GCNT1 Beta-1,3-galactosyl-O-glycosyl-glycoprotein beta-1,6-N-acetylglucosaminyltransferase in Sus scrofa

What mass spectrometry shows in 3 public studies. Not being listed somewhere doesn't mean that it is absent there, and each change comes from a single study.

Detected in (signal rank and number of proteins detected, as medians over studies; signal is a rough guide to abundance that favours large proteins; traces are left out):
- anterior pituitary cells	no. 1600 of 6400 (1 study)
- proximal colon	no. 2300 of 3500 (1 study)
- pituitary gland	no. 3400 of 6400 (1 study)